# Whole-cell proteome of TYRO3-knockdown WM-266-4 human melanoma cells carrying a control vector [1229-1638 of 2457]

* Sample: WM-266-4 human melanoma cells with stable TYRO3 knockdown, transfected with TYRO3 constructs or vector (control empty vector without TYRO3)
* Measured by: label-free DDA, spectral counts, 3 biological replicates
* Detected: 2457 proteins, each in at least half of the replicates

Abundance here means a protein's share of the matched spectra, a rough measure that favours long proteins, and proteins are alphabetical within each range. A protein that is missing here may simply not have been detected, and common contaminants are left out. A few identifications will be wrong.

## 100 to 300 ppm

| Gene name | Protein name |
| --- | --- |
| AP1B1 | AP-1 complex subunit beta-1 |
| APMAP | Adipocyte plasma membrane-associated protein |
| APRT | Adenine phosphoribosyltransferase |
| ATP1B3 | Sodium/potassium-transporting ATPase subunit beta-3 |
| ATP5IF1 | ATPase inhibitor, mitochondrial |
| AUP1 | Lipid droplet-regulating VLDL assembly factor AUP1 |
| B2M | Beta-2-microglobulin |
| BAX | Apoptosis regulator BAX |
| BLMH | Bleomycin hydrolase |
| BLVRB | Flavin reductase (NADPH) |
| BPNT1 | 3'(2'),5'-bisphosphate nucleotidase 1 |
| CAMK2D | Calcium/calmodulin-dependent protein kinase type II subunit delta |
| CAPN2 | Calpain-2 catalytic subunit |
| CAST | Calpastatin |
| CAVIN1 | Caveolae-associated protein 1 |
| CBS | Cystathionine beta-synthase |
| CFL2 | Cofilin-2 |
| CHTOP | Chromatin target of PRMT1 protein |
| CIAO1 | Probable cytosolic iron-sulfur protein assembly protein CIAO1 |
| CLPP | ATP-dependent Clp protease proteolytic subunit, mitochondrial |
| CLPX | ATP-dependent clpX-like chaperone, mitochondrial |
| COA3 | Cytochrome c oxidase assembly factor 3 homolog, mitochondrial |
| COA6 | Cytochrome c oxidase assembly factor 6 homolog |
| COPS3 | COP9 signalosome complex subunit 3 |
| COX6A1 | Cytochrome c oxidase subunit 6A1, mitochondrial |
| DDX24 | ATP-dependent RNA helicase DDX24 |
| DDX56 | Probable ATP-dependent RNA helicase DDX56 |
| DYNLRB1 | Dynein light chain roadblock-type 1 |
| ECPAS | Proteasome adapter and scaffold protein ECM29 |
| EIF2B1 | Translation initiation factor eIF2B subunit alpha |
| EIF3K | Eukaryotic translation initiation factor 3 subunit K |
| EMC2 | ER membrane protein complex subunit 2 |
| EMD | Emerin |
| ENSA/ARPP19 | Alpha-endosulfine |
| ERP44 | Endoplasmic reticulum resident protein 44 |
| FTL | Ferritin light chain |
| GATAD2A | Transcriptional repressor p66-alpha |
| GBA1 | Lysosomal acid glucosylceramidase |
| GDF15 | Growth/differentiation factor 15 |
| GDI1 | Rab GDP dissociation inhibitor alpha |
| GNS | N-acetylglucosamine-6-sulfatase |
| H2AC21 | Histone H2A type 2-B |
| H2AX | Histone H2AX |
| HADH | Hydroxyacyl-coenzyme A dehydrogenase, mitochondrial |
| HMGB3 | High mobility group protein B3 |
| HNRNPUL1 | Heterogeneous nuclear ribonucleoprotein U-like protein 1 |
| HSP90AB3P | Putative heat shock protein HSP 90-beta-3 |
| IGFBP5 | Insulin-like growth factor-binding protein 5 |
| ISG15 | Ubiquitin-like protein ISG15 |
| ITGB3 | Integrin beta-3 |
| KPNA6 | Importin subunit alpha-7 |
| LARP1 | La-related protein 1 |
| LGALS3BP | Galectin-3-binding protein |
| LSM12 | Protein LSM12 |
| MAGED2 | Melanoma-associated antigen D2 |
| MANF | Mesencephalic astrocyte-derived neurotrophic factor |
| MAP2K3 | Dual specificity mitogen-activated protein kinase kinase 3 |
| MAT2B | Methionine adenosyltransferase 2 subunit beta |
| MCCC2 | Methylcrotonoyl-CoA carboxylase beta chain, mitochondrial |
| MESD | LRP chaperone MESD |
| MKI67 | Proliferation marker protein Ki-67 |
| MRPL15 | Large ribosomal subunit protein uL15m |
| MRPS22 | Small ribosomal subunit protein mS22 |
| MRPS35 | Small ribosomal subunit protein mS35 |
| MRPS9 | Small ribosomal subunit protein uS9m |
| MSI2 | RNA-binding protein Musashi homolog 2 |
| MYCBP | c-Myc-binding protein |
| MYOF | Myoferlin |
| NAT10 | RNA cytidine acetyltransferase |
| NCAPD2 | Condensin complex subunit 1 |
| NDUFB10 | NADH dehydrogenase [ubiquinone] 1 beta subcomplex subunit 10 |
| NDUFS6 | NADH dehydrogenase [ubiquinone] iron-sulfur protein 6, mitochondrial |
| NOMO3/NOMO1/NOMO2 | BOS complex subunit NOMO3 |
| NUDCD1 | NudC domain-containing protein 1 |
| NUP133 | Nuclear pore complex protein Nup133 |
| NUP98 | Nuclear pore complex protein Nup98-Nup96 |
| PAIP1 | Polyadenylate-binding protein-interacting protein 1 |
| PALLD | Palladin |
| PAPSS1 | Bifunctional 3'-phosphoadenosine 5'-phosphosulfate synthase 1 |
| PBDC1 | Protein PBDC1 |
| PC | Pyruvate carboxylase, mitochondrial |
| PDLIM4 | PDZ and LIM domain protein 4 |
| PDXDC1 | Pyridoxal-dependent decarboxylase domain-containing protein 1 |
| PELO | Protein pelota homolog |
| PFDN5 | Prefoldin subunit 5 |
| PGM2 | Phosphopentomutase |
| PHPT1 | 14 kDa phosphohistidine phosphatase |
| PKN1 | Serine/threonine-protein kinase N1 |
| POLDIP3 | Polymerase delta-interacting protein 3 |
| POLR2A | DNA-directed RNA polymerase II subunit RPB1 |
| POTEE | POTE ankyrin domain family member E |
| PPFIBP1 | Liprin-beta-1 |
| PPID | Peptidyl-prolyl cis-trans isomerase D |
| PPME1 | Protein phosphatase methylesterase 1 |
| PPP1R12A | Protein phosphatase 1 regulatory subunit 12A |
| PPT1 | Palmitoyl-protein thioesterase 1 |
| PRKAR2A | cAMP-dependent protein kinase type II-alpha regulatory subunit |
| PRPF40A | Pre-mRNA-processing factor 40 homolog A |
| PSIP1 | PC4 and SFRS1-interacting protein |
| PSMD8 | 26S proteasome non-ATPase regulatory subunit 8 |
| PSMD9 | 26S proteasome non-ATPase regulatory subunit 9 |
| PTPA | Serine/threonine-protein phosphatase 2A activator |
| PXN | Paxillin |
| RAB2A | Ras-related protein Rab-2A |
| RFC4 | Replication factor C subunit 4 |
| RIC8A | Chaperone Ric-8A |
| RNH1 | Ribonuclease inhibitor |
| ROCK2 | Rho-associated protein kinase 2 |
| RPA2 | Replication protein A 32 kDa subunit |
| RPF2 | Ribosome production factor 2 homolog |
| RPL37 | Large ribosomal subunit protein eL37 |
| S100A13 | Protein S100-A13 |
| SAR1A | Small COPII coat GTPase SAR1A |
| SCAMP3 | Secretory carrier-associated membrane protein 3 |
| SCFD1 | Sec1 family domain-containing protein 1 |
| SCP2 | Sterol carrier protein 2 |
| SEPHS1 | Selenide, water dikinase 1 |
| SF3B5 | Splicing factor 3B subunit 5 |
| SLC25A22 | Mitochondrial glutamate carrier 1 |
| SLTM | SAFB-like transcription modulator |
| SMARCC1 | SWI/SNF complex subunit SMARCC1 |
| SMNDC1 | Survival of motor neuron-related-splicing factor 30 |
| SNRPC | U1 small nuclear ribonucleoprotein C |
| SNRPE | Small nuclear ribonucleoprotein E |
| SNX12 | Sorting nexin-12 |
| SOD2 | Superoxide dismutase [Mn], mitochondrial |
| SRPK1 | SRSF protein kinase 1 |
| SRPK2 | SRSF protein kinase 2 |
| SRPRA | Signal recognition particle receptor subunit alpha |
| STAT3 | Signal transducer and activator of transcription 3 |
| STXBP1 | Syntaxin-binding protein 1 |
| SUCLG1 | Succinate--CoA ligase [ADP/GDP-forming] subunit alpha, mitochondrial |
| SYAP1 | Synapse-associated protein 1 |
| TBL2 | Transducin beta-like protein 2 |
| TFAM | Transcription factor A, mitochondrial |
| THUMPD1 | THUMP domain-containing protein 1 |
| TIMM13 | Mitochondrial import inner membrane translocase subunit Tim13 |
| TIMM8A | Mitochondrial import inner membrane translocase subunit Tim8 A |
| TMOD3 | Tropomodulin-3 |
| TMX2 | Thioredoxin-related transmembrane protein 2 |
| TOMM20 | Mitochondrial import receptor subunit TOM20 homolog |
| TUBB4A | Tubulin beta-4A chain |
| TWF1 | Twinfilin-1 |
| TXNRD2 | Thioredoxin reductase 2, mitochondrial |
| U2SURP | U2 snRNP-associated SURP motif-containing protein |
| UBE2D3 | Ubiquitin-conjugating enzyme E2 D3 |
| UBE2K | Ubiquitin-conjugating enzyme E2 K |
| UBE2O | (E3-independent) E2 ubiquitin-conjugating enzyme |
| UBR4 | E3 ubiquitin-protein ligase UBR4 |
| UGDH | UDP-glucose 6-dehydrogenase |
| UTP14A | U3 small nucleolar RNA-associated protein 14 homolog A |
| UTRN | Utrophin |
| VBP1 | Prefoldin subunit 3 |
| VDAC3 | Non-selective voltage-gated ion channel VDAC3 |
| VPS29 | Vacuolar protein sorting-associated protein 29 |
| VPS4B | Vacuolar protein sorting-associated protein 4B |
| WBP11 | WW domain-binding protein 11 |
| WDR12 | Ribosome biogenesis protein WDR12 |
| WDR5 | WD repeat-containing protein 5 |
| WTAP | Pre-mRNA-splicing regulator WTAP |
| XPO5 | Exportin-5 |
| ZC3H4 | Zinc finger CCCH domain-containing protein 4 |
| ZNF622 | Cytoplasmic 60S subunit biogenesis factor ZNF622 |
| ZNRD2 | Protein ZNRD2 |

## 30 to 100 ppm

| Gene | Description |
| --- | --- |
| ACAA1 | 3-ketoacyl-CoA thiolase, peroxisomal |
| ACBD3 | Golgi resident protein GCP60 |
| ACOT13 | Acyl-coenzyme A thioesterase 13 |
| ACTL6A | Actin-like protein 6A |
| AGA | N(4)-(beta-N-acetylglucosaminyl)-L-asparaginase |
| AHCTF1 | Protein ELYS |
| AIP | AH receptor-interacting protein |
| AKAP8L | A-kinase anchor protein 8-like |
| AKR1A1 | Aldo-keto reductase family 1 member A1 |
| AKR7A2 | Aflatoxin B1 aldehyde reductase member 2 |
| AKT1S1 | Proline-rich AKT1 substrate 1 |
| ALG5 | Dolichyl-phosphate beta-glucosyltransferase |
| ANAPC7 | Anaphase-promoting complex subunit 7 |
| AP3B1 | AP-3 complex subunit beta-1 |
| ARFIP1 | Arfaptin-1 |
| ARHGAP1 | Rho GTPase-activating protein 1 |
| ASAH1 | Acid ceramidase |
| ATG3 | Ubiquitin-like-conjugating enzyme ATG3 |
| ATL3 | Atlastin-3 |
| ATP2B1/ATP2B4/ATP2B3 | Plasma membrane calcium-transporting ATPase 1 |
| ATP5F1E | ATP synthase F(1) complex subunit epsilon, mitochondrial |
| ATP6V1C1 | V-type proton ATPase subunit C 1 |
| ATP6V1D | V-type proton ATPase subunit D |
| BABAM1 | BRISC and BRCA1-A complex member 1 |
| BCAS2 | Pre-mRNA-splicing factor SPF27 |
| BID | BH3-interacting domain death agonist |
| BLVRA | Biliverdin reductase A |
| BYSL | Bystin |
| CAT | Catalase |
| CD59 | CD59 glycoprotein |
| CD99 | CD99 antigen |
| CDC73 | Parafibromin |
| CDK5 | Cyclin-dependent kinase 5 |
| CHCHD2 | Coiled-coil-helix-coiled-coil-helix domain-containing protein 2 |
| CHERP | Calcium homeostasis endoplasmic reticulum protein |
| CIRBP | Cold-inducible RNA-binding protein |
| CKS2 | Cyclin-dependent kinases regulatory subunit 2 |
| COPS8 | COP9 signalosome complex subunit 8 |
| COPZ1 | Coatomer subunit zeta-1 |
| CSK | Tyrosine-protein kinase CSK |
| CSTF3 | Cleavage stimulation factor subunit 3 |
| CTNNBL1 | Beta-catenin-like protein 1 |
| CTSL | Procathepsin L |
| CYP51A1 | Lanosterol 14-alpha demethylase |
| DCPS | m7GpppX diphosphatase |
| DCTN1 | Dynactin subunit 1 |
| DCTN4 | Dynactin subunit 4 |
| DDX19B | ATP-dependent RNA helicase DDX19B |
| DDX47 | Probable ATP-dependent RNA helicase DDX47 |
| DDX54 | ATP-dependent RNA helicase DDX54 |
| DENR | Density-regulated protein |
| DHX36 | ATP-dependent DNA/RNA helicase DHX36 |
| DIDO1 | Death-inducer obliterator 1 |
| DNAJA3 | DnaJ homolog subfamily A member 3, mitochondrial |
| DNAJC9 | DnaJ homolog subfamily C member 9 |
| DNPH1 | 5-hydroxymethyl-dUMP N-hydrolase |
| DNTTIP2 | Deoxynucleotidyltransferase terminal-interacting protein 2 |
| DPM1 | Dolichol-phosphate mannosyltransferase subunit 1 |
| DPP3 | Dipeptidyl peptidase 3 |
| DTD1 | D-aminoacyl-tRNA deacylase 1 |
| DUSP3 | Dual specificity protein phosphatase 3 |
| DYNLL2 | Dynein light chain 2, cytoplasmic |
| EDC4 | Enhancer of mRNA-decapping protein 4 |
| EHD1 | EH domain-containing protein 1 |
| EIF2AK2 | Interferon-induced, double-stranded RNA-activated protein kinase |
| EMC1 | ER membrane protein complex subunit 1 |
| EMILIN1 | EMILIN-1 |
| ENO2 | Gamma-enolase |
| ENOPH1 | Enolase-phosphatase E1 |
| ENY2 | Transcription and mRNA export factor ENY2 |
| EPHX1 | Epoxide hydrolase 1 |
| EPS8 | Epidermal growth factor receptor kinase substrate 8 |
| EXOSC1 | Exosome complex component CSL4 |
| EXOSC10 | Exosome complex component 10 |
| EXOSC8 | Exosome complex component RRP43 |
| FAM114A1 | Protein NOXP20 |
| FAM136A | Protein FAM136A |
| FAM50A | Protein FAM50A |
| FAM98A | Protein FAM98A |
| GAMT | Guanidinoacetate N-methyltransferase |
| GATAD2B | Transcriptional repressor p66-beta |
| GBE1 | 1,4-alpha-glucan-branching enzyme |
| GCSH | Glycine cleavage system H protein, mitochondrial |
| GEMIN5 | Gem-associated protein 5 |
| GFUS | GDP-L-fucose synthase |
| GGA1 | ADP-ribosylation factor-binding protein GGA1 |
| GMFB | Glia maturation factor beta |
| GNAI3 | Guanine nucleotide-binding protein G(i) subunit alpha-3 |
| GNAS | Guanine nucleotide-binding protein G(s) subunit alpha isoforms XLas |
| GNE | Bifunctional UDP-N-acetylglucosamine 2-epimerase/N-acetylmannosamine kinase |
| GNL1 | Guanine nucleotide-binding protein-like 1 |
| GPHN | Gephyrin |
| GPX8 | Probable glutathione peroxidase 8 |
| GRWD1 | Glutamate-rich WD repeat-containing protein 1 |
| GSS | Glutathione synthetase |
| GTF3C4 | General transcription factor 3C polypeptide 4 |
| GTPBP1 | GTP-binding protein 1 |
| H3-3A | Histone H3.3 |
| HAGH | Hydroxyacylglutathione hydrolase, mitochondrial |
| HBS1L | HBS1-like protein |
| HDGFL2 | Hepatoma-derived growth factor-related protein 2 |
| HMGCS1 | Hydroxymethylglutaryl-CoA synthase, cytoplasmic |
| HNRNPLL | Heterogeneous nuclear ribonucleoprotein L-like |
| HSDL2 | Hydroxysteroid dehydrogenase-like protein 2 |
| HTRA2 | Serine protease HTRA2, mitochondrial |
| ICAM1 | Intercellular adhesion molecule 1 |
| IK | Protein Red |
| IPO4 | Importin-4 |
| ITGAV | Integrin alpha-V |
| LMCD1 | LIM and cysteine-rich domains protein 1 |
| LSM1 | U6 snRNA-associated Sm-like protein LSm1 |
| LSM4 | U6 snRNA-associated Sm-like protein LSm4 |
| LSM5 | U6 snRNA-associated Sm-like protein LSm5 |
| LSM8 | U6 snRNA-associated Sm-like protein LSm8 |
| LUZP1 | Leucine zipper protein 1 |
| LYPLA2 | Acyl-protein thioesterase 2 |
| MAK16 | Protein MAK16 homolog |
| MAVS | Mitochondrial antiviral-signaling protein |
| MEPCE | 7SK snRNA methylphosphate capping enzyme |
| MLLT11 | Protein AF1q |
| MOGS | Mannosyl-oligosaccharide glucosidase |
| MRPL1 | Large ribosomal subunit protein uL1m |
| MRPL21 | Large ribosomal subunit protein bL21m |
| MRPL4 | Large ribosomal subunit protein uL4m |
| MT-CO2 | Cytochrome c oxidase subunit 2 |
| MTAP | S-methyl-5'-thioadenosine phosphorylase |
| MTHFD1L | Monofunctional C1-tetrahydrofolate synthase, mitochondrial |
| NAPG | Gamma-soluble NSF attachment protein |
| NAXE | NAD(P)H-hydrate epimerase |
| NCBP1 | Nuclear cap-binding protein subunit 1 |
| NCBP2 | Nuclear cap-binding protein subunit 2 |
| NCSTN | Nicastrin |
| NENF | Neudesin |
| NFKB1 | Nuclear factor NF-kappa-B p105 subunit |
| NHP2 | H/ACA ribonucleoprotein complex subunit 2 |
| NIBAN1 | Protein Niban 1 |
| NIP7 | 60S ribosome subunit biogenesis protein NIP7 homolog |
| NIPSNAP1 | Protein NipSnap homolog 1 |
| NOC2L | Nucleolar complex protein 2 homolog |
| NPM3 | Nucleoplasmin-3 |
| NTMT1 | N-terminal Xaa-Pro-Lys N-methyltransferase 1 |
| NUDCD2 | NudC domain-containing protein 2 |
| NUP88 | Nuclear pore complex protein Nup88 |
| NXF1 | Nuclear RNA export factor 1 |
| OCIAD1 | OCIA domain-containing protein 1 |
| OGFR | Opioid growth factor receptor |
| OSBPL10 | Oxysterol-binding protein-related protein 10 |
| PCM1 | Pericentriolar material 1 protein |
| PDCD6 | Programmed cell death protein 6 |
| PDCL3 | Phosducin-like protein 3 |
| PDS5A | Sister chromatid cohesion protein PDS5 homolog A |
| PDXP | Chronophin |
| PFKL | ATP-dependent 6-phosphofructokinase, liver type |
| PFN2 | Profilin-2 |
| PGM3 | Phosphoacetylglucosamine mutase |
| PGRMC1 | Membrane-associated progesterone receptor component 1 |
| PICALM | Phosphatidylinositol-binding clathrin assembly protein |
| PLEKHA5 | Pleckstrin homology domain-containing family A member 5 |
| PLOD2 | Procollagen-lysine,2-oxoglutarate 5-dioxygenase 2 |
| PMM2 | Phosphomannomutase 2 |
| PMVK | Phosphomevalonate kinase |
| POFUT1 | GDP-fucose protein O-fucosyltransferase 1 |
| POLR1C | DNA-directed RNA polymerases I and III subunit RPAC1 |
| POLR2C | DNA-directed RNA polymerase II subunit RPB3 |
| PRP4K | Serine/threonine-protein kinase PRP4 homolog |
| PTPN1 | Tyrosine-protein phosphatase non-receptor type 1 |
| PTRHD1 | Putative peptidyl-tRNA hydrolase PTRHD1 |
| QKI | KH domain-containing RNA-binding protein QKI |
| QPRT | Nicotinate-nucleotide pyrophosphorylase [carboxylating] |
| RAB14 | Ras-related protein Rab-14 |
| RAB6A | Ras-related protein Rab-6A |
| RACGAP1 | Rac GTPase-activating protein 1 |
| RAD21/RAD21L1 | Double-strand-break repair protein rad21 homolog |
| RAE1 | mRNA export factor RAE1 |
| RANBP3 | Ran-binding protein 3 |
| RBM15 | RNA-binding protein 15 |
| RBM28 | RNA-binding protein 28 |
| RFC3 | Replication factor C subunit 3 |
| RFC5 | Replication factor C subunit 5 |
| RHOG | Rho-related GTP-binding protein RhoG |
| RNMT | mRNA cap guanine-N(7) methyltransferase |
| RPL7L1 | Ribosomal protein uL30-like |
| RPRD1B | Regulation of nuclear pre-mRNA domain-containing protein 1B |
| RRP1 | Ribosomal RNA processing protein 1 homolog A |
| RRP15 | RRP15-like protein |
| RRP1B | Ribosomal RNA processing protein 1 homolog B |
| RTN3 | Reticulon-3 |
| S100B | Protein S100-B |
| SCARB2 | Lysosome membrane protein 2 |
| SCO1 | Protein SCO1 homolog, mitochondrial |
| SCRIB | Protein scribble homolog |
| SDHB | Succinate dehydrogenase [ubiquinone] iron-sulfur subunit, mitochondrial |
| SEC24C | Protein transport protein Sec24C |
| SEC63 | Translocation protein SEC63 homolog |
| SEH1L | Nucleoporin SEH1 |
| SEPTIN10 | Septin-10 |
| SEPTIN8 | Septin-8 |
| SF3B6 | Splicing factor 3B subunit 6 |
| SH3GLB1 | Endophilin-B1 |
| SHC1 | SHC-transforming protein 1 |
| SKIC8 | Superkiller complex protein 8 |
| SLC25A3 | Solute carrier family 25 member 3 |
| SLK | STE20-like serine/threonine-protein kinase |
| SMARCD1 | SWI/SNF-related matrix-associated actin-dependent regulator of chromatin subfamily D member 1 |
| SMARCE1 | SWI/SNF-related matrix-associated actin-dependent regulator of chromatin subfamily E member 1 |
| SMU1 | WD40 repeat-containing protein SMU1 |
| SNAP29 | Synaptosomal-associated protein 29 |
| SNX1 | Sorting nexin-1 |
| SOAT1 | Sterol O-acyltransferase 1 |
| SON | Protein SON |
| SORD | Sorbitol dehydrogenase |
| SPAG9 | C-Jun-amino-terminal kinase-interacting protein 4 |
| SPATS2L | SPATS2-like protein |
| SPR | Sepiapterin reductase |
| SRSF11 | Serine/arginine-rich splicing factor 11 |
| SRSF5 | Serine/arginine-rich splicing factor 5 |
| SRSF9 | Serine/arginine-rich splicing factor 9 |
| STAT1 | Signal transducer and activator of transcription 1-alpha/beta |
| STK10 | Serine/threonine-protein kinase 10 |
| STK26 | Serine/threonine-protein kinase 26 |
| STUB1 | E3 ubiquitin-protein ligase CHIP |
| SUGT1 | Protein SGT1 homolog |
| SUMO1 | Small ubiquitin-related modifier 1 |
| SWAP70 | Switch-associated protein 70 |
| THOP1 | Thimet oligopeptidase |
| TMA7 | Translation machinery-associated protein 7 |
| TNKS1BP1 | 182 kDa tankyrase-1-binding protein |
| TOMM5 | Mitochondrial import receptor subunit TOM5 homolog |
| TRMT6 | tRNA (adenine(58)-N(1))-methyltransferase non-catalytic subunit TRM6 |
| TSFM | Elongation factor Ts, mitochondrial |
| TTLL12 | Tubulin--tyrosine ligase-like protein 12 |
| TUBG1 | Tubulin gamma-1 chain |
| TXLNG | Gamma-taxilin |
| UBE2C | Ubiquitin-conjugating enzyme E2 C |
| UBE2G2 | Ubiquitin-conjugating enzyme E2 G2 |
| UBE2Q1 | Ubiquitin-conjugating enzyme E2 Q1 |
| UBE2Z | Ubiquitin-conjugating enzyme E2 Z |
| UHRF1 | E3 ubiquitin-protein ligase UHRF1 |
| UROD | Uroporphyrinogen decarboxylase |
| USP19 | Ubiquitin carboxyl-terminal hydrolase 19 |
| VCPIP1 | Deubiquitinating protein VCPIP1 |
| YAP1 | Transcriptional coactivator YAP1 |
| YKT6 | Synaptobrevin homolog YKT6 |
| YTHDF2 | YTH domain-containing family protein 2 |
| ZC3HAV1L | Zinc finger CCCH-type antiviral protein 1-like |
| ZC3HC1 | Zinc finger C3HC-type protein 1 |